## carS – Sensor protein kinase CarS in Pseudomonas aeruginosa

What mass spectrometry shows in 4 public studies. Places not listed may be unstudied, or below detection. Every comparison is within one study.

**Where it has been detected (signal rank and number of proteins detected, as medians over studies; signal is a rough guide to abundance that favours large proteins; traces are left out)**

cultured cells [#2100 of 4000 (2 studies, 1800 to 2400)]
cultured cells (Pseudomonas aeruginosa with Pseudomonas phage WCHPA-P1) [#2200 of 3400 (1 study)]

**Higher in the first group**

carbenicillin (4 h) vs untreated 4 h control, in Pseudomonas aeruginosa clinical isolate LESB58 grown in cation-adjusted Mueller-Hinton broth: 1.8× (n=4)

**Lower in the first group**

piperacillin (4 h) vs untreated 4 h control, in Pseudomonas aeruginosa clinical isolate LESB58 grown in cation-adjusted Mueller-Hinton broth: 2.4× (n=4)